der (GTPase Der), Akkermansia muciniphila [B2UMV5]

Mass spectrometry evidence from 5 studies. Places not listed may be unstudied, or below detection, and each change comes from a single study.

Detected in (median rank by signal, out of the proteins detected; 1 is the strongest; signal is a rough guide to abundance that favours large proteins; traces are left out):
- cultured cells | #470 of 1400 (4 studies, 340 to 700)

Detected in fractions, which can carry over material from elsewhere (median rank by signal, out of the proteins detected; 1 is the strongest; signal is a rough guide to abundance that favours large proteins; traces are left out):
- cultured cells, extracellular vesicles | #150 of 1200 (1 study)

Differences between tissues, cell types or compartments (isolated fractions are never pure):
- extracellular vesicles vs EV-free supernatant, in secreted fractions of Akkermansia muciniphila culture medium: 4.4× higher (n=3)